# Danio rerio mrps31 Small ribosomal subunit protein mS31

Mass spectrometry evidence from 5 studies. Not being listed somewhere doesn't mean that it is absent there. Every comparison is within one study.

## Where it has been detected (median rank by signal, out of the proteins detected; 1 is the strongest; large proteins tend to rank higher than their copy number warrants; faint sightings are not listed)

PAC2 cells | no. 1400 of 6400 (1 study)
ventricle | no. 2200 of 5000 (1 study)
embryo | no. 2100 of 3800 (1 study)
atrium | no. 2600 of 5300 (1 study)
larval trunk | no. 3000 of 5700 (1 study)
liver | no. 3300 of 5200 (1 study)

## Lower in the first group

zebrafish PAC2 embryonic cell line cultured cells; day 28 (late stationary phase) vs day 4 (early exponential phase): 1.5× (n=3)